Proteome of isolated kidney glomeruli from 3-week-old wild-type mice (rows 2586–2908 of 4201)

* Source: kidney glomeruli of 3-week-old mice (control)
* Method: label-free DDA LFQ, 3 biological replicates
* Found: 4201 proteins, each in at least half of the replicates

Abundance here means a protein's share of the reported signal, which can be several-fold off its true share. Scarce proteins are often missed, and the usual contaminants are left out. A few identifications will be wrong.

Gene,Share (ppm),Found in
Hgsnat,26,3/3
Ccdc22,26,3/3
Chmp3,26,3/3
Dmtn,26,3/3
Oxa1l,26,3/3
Strn4,26,3/3
Sgta,26,3/3
Mrpl3,26,3/3
Ppp6r1,26,3/3
Mrpl1,26,3/3
Mboat7,26,3/3
Fam210a,26,3/3
Mapre2,26,3/3
Rbm15,26,3/3
Eci3,26,3/3
Zc3h18,26,3/3
Trip10,26,3/3
Plcg1,26,3/3
Cdk5,26,3/3
Nek7,26,3/3
Nck2,26,3/3
Mark3,26,3/3
Ube2d2/Ube2d3,26,3/3
Poldip3,26,3/3
Agl,26,3/3
Cherp,26,3/3
Marcksl1,26,3/3
Fbln2,26,3/3
Endod1,26,3/3
Cggbp1,26,3/3
Rhot2,26,3/3
Mrpl40,26,3/3
Ythdf3,26,3/3
Cdkn2aip,26,3/3
Pdcd5,26,3/3
Rab6b,26,3/3
Nudt12,25,3/3
Lzic,25,3/3
Hspa4l,25,3/3
Fxr2,25,3/3
Rabggta,25,3/3
Ublcp1,25,3/3
Atp6v1g3,25,3/3
Mrps2,25,3/3
Rpl22l1,25,3/3
Chchd2,25,3/3
Dhcr24,25,3/3
Rraga/Rragb,25,3/3
Setd3,25,3/3
Synj1,25,3/3
Ppp2r5d,25,3/3
Tmed1,25,3/3
Dtd1,25,3/3
Lars2,25,3/3
Acsl5,25,3/3
Mgat5,25,3/3
Polr2c,25,2/3
Map2k6,25,3/3
Rdh11,25,3/3
Atp11a,25,3/3
Ush1c,25,3/3
Gga1,25,3/3
Erh,25,3/3
Srp14,25,3/3
Mrps34,25,3/3
Epn2,25,3/3
Slc16a7,25,2/3
Lamtor1,25,3/3
Crkl,25,3/3
Nudt5,25,3/3
Ano1,25,3/3
Mrpl12,25,3/3
Sbf2,25,3/3
Akt1,25,3/3
Smap,25,2/3
Metap1,25,3/3
Coq7,25,3/3
Lamtor3,25,3/3
Pcnt,25,2/3
Pttg1ip,25,3/3
Adrm1,25,3/3
Atp2c1,24,3/3
Arfgef2,24,3/3
Apoe,24,3/3
Cul4b,24,3/3
Rars2,24,3/3
Lgalsl,24,3/3
Dhcr7,24,3/3
Ddc,24,3/3
Mrps11,24,3/3
Rassf8,24,3/3
Mospd2,24,3/3
Vps26c,24,3/3
Jak1,24,3/3
Yars2,24,3/3
Abcc4,24,3/3
Gstt3,24,2/3
Clpp,24,3/3
Gadd45gip1,24,3/3
Dcaf8,24,3/3
Stard10,24,3/3
Bag6,24,3/3
Fgf1,24,3/3
Trim56,24,3/3
Rab3gap1,24,3/3
Uba6,24,3/3
Fam114a2,24,3/3
Mrps23,24,3/3
Rftn1,24,3/3
Slc5a11,24,3/3
Gtpbp4,24,3/3
Efemp1,24,3/3
Poglut1,24,3/3
Acot8,24,3/3
Psmd9,24,3/3
Xrcc5,24,3/3
Nudt4/Nudt11/Nudt10,24,2/3
Arpp19,24,2/3
S2bpcox16,24,3/3
Slc25a45,24,3/3
Rab5b,24,3/3
Poglut3,24,3/3
Snx17,24,3/3
Prmt5,24,3/3
Myzap,24,3/3
Git2,24,3/3
D8Ertd738e,24,3/3
Papola/Papolb,24,3/3
Mdp1,23,3/3
Nrbp1,23,3/3
Atxn2l,23,3/3
Mrps31,23,3/3
Igf2bp2,23,3/3
Cept1,23,3/3
Drap1,23,3/3
Ankrd44,23,3/3
Slc16a1,23,3/3
Stam,23,3/3
Macrod1,23,3/3
Pafah2,23,3/3
Pank4,23,3/3
Pabpn1,23,3/3
Wdfy3,23,3/3
Gng12,23,3/3
Pon2,23,3/3
Itga2,23,3/3
Prpf3,23,3/3
Armc1,23,3/3
Atp11c,23,3/3
Rilpl1,23,3/3
Sco2,23,3/3
Rdh13,23,3/3
Gltp,23,3/3
Adnp,23,2/3
Smap1,23,3/3
Abcb10,23,3/3
Pxmp4,23,3/3
Nelfb,23,3/3
Crnkl1,23,3/3
Snx18,23,3/3
Chpt1,23,2/3
Gmppa,23,3/3
H2-D1/H2-L,23,3/3
Casp3,23,3/3
Ces2e,23,3/3
Pggt1b,23,3/3
Ptdss2,23,3/3
Nfkb2,23,3/3
Rap1a,23,2/3
Gnl1,23,3/3
Fyn,23,3/3
Hexb,23,3/3
Nipsnap3b,23,3/3
Nudt16l1,23,3/3
Rasgrp2,22,3/3
Ppcs,22,3/3
Ndufaf7,22,3/3
Slc25a23,22,3/3
Hectd1,22,3/3
Ogfr,22,3/3
Lonp2,22,3/3
Mrpl16,22,3/3
Slc9a1,22,3/3
Nudcd2,22,3/3
Rbm10,22,3/3
Stx2,22,2/3
Lama1,22,3/3
Lclat1,22,3/3
Tacstd2,22,3/3
Golga7,22,3/3
Dis3,22,3/3
Fen1,22,3/3
Dlgap4,22,3/3
Niban1,22,3/3
Pofut2,22,3/3
Slc5a3,22,3/3
Stk3,22,3/3
Creld1,22,3/3
Ifitm2,22,3/3
Atp1b2,22,3/3
Nipbl,22,3/3
Ddi2,22,3/3
Usp10,22,3/3
Cfdp1,22,3/3
Mcm2,22,3/3
Ap3s1,22,3/3
Cdkn1c,22,3/3
Vill,22,3/3
Sun1,22,3/3
Comtd1,22,3/3
Rimoc1,22,3/3
Gtpbp1,22,3/3
C3,22,3/3
Spag7,22,3/3
Gfm2,21,3/3
Pfn2,21,2/3
Timm17b,21,2/3
Mrpl23,21,3/3
RtcA,21,2/3
Camk2g/Camk2b,21,3/3
Tspan4,21,2/3
Npnt,21,3/3
Tnpo2,21,3/3
Kcnj10,21,3/3
Slc26a1,21,3/3
Aup1,21,3/3
Ppp1r18,21,3/3
Mbd2,21,3/3
Trappc8,21,3/3
Abhd6,21,3/3
Ndufaf2,21,3/3
Trip11,21,3/3
B3glct,21,3/3
Cyp51a1,21,3/3
Exoc5,21,3/3
Tomm34,21,3/3
Lztfl1,21,3/3
Skic8,21,3/3
Gucy1a2,21,3/3
Mtmr2,21,3/3
Gimap8,21,3/3
Mmaa,21,3/3
Ppp1cc,21,3/3
Bud31,21,3/3
Slc44a1,21,3/3
Slc22a13,21,3/3
Psmd10,21,3/3
Golga5,21,3/3
Crtap,21,3/3
Prcp,21,3/3
Tmx4,21,3/3
Cavin3,21,3/3
Cert1,21,3/3
Csnk1d/Csnk1e,21,3/3
Emb,21,3/3
Aqr,21,3/3
Tppp3,21,3/3
Plekha7,21,3/3
Rab3gap2,21,3/3
Tomm40l,21,2/3
Mocs3,21,3/3
Trappc6b,21,3/3
Stat5b/Stat5a,21,3/3
Tor1b,21,3/3
Gnao1,21,3/3
Amdhd2,21,3/3
Nup107,21,3/3
Emc8,21,3/3
Pcdh1,21,3/3
Babam1,20,3/3
Cdc23,20,3/3
Smarce1,20,3/3
Kcnj16,20,3/3
Septin6,20,3/3
Znf326,20,3/3
Zc3h11a,20,3/3
Rps6ka4,20,3/3
Nup160,20,3/3
Ppp1r21,20,3/3
Elac2,20,3/3
Fnta,20,3/3
Mrpl46,20,3/3
Dr1,20,3/3
Dguok,20,3/3
Cdhr5,20,3/3
Dtymk,20,3/3
Pgp,20,3/3
Zc2hc1a,20,3/3
Vta1,20,3/3
Selenot,20,3/3
Ca13,20,2/3
Me2,20,3/3
Enah,20,3/3
Fcgrt,20,3/3
Lemd2,20,3/3
Zc3h15,20,3/3
Ufc1,20,3/3
Micu1,20,3/3
Trappc11,20,3/3
Mix23,20,2/3
Sltm,20,3/3
Tars2,20,3/3
Tapbp,20,3/3
Pdcl3,20,3/3
Prkcd,20,3/3
Tbc1d1,20,3/3
Mpp7,20,3/3
Dynlt1,20,2/3
Armc8,20,3/3
S100a6,20,2/3
Cldn10,20,3/3
Aldoc,20,3/3
Efhd1,20,3/3
Nudt2,20,3/3
Mrpl42,20,3/3
Cmtr1,20,3/3
Pacsin3,20,3/3
Rnps1,20,3/3
Igbp1,20,3/3
Ceacam1,20,3/3
Tpcn1,20,3/3
Mrpl39,20,3/3
Pkn2,20,3/3